Title: Plasmodium berghei PBANKA_1215600 (40S ribosomal protein S3A, putative)

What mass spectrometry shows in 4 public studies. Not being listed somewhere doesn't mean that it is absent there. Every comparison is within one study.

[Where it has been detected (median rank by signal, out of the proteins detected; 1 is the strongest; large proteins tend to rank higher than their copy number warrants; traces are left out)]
zygotes | #120 of 1200 (1 study)
schizonts | #260 of 1800 (1 study)
salivary gland (Anopheles gambiae with Plasmodium berghei) | #1500 of 3000 (1 study)

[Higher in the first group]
Plasmodium berghei infection vs uninfected — salivary glands of adult female Anopheles gambiae mosquitoes — quantified only in P. berghei infected (n=3)

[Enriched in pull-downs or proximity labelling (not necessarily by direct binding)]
mCherry-PP1c pull-down vs wild-type control pull-down — anti-RFP pull-downs from Plasmodium berghei ANKA schizonts — 2.5x (n=5)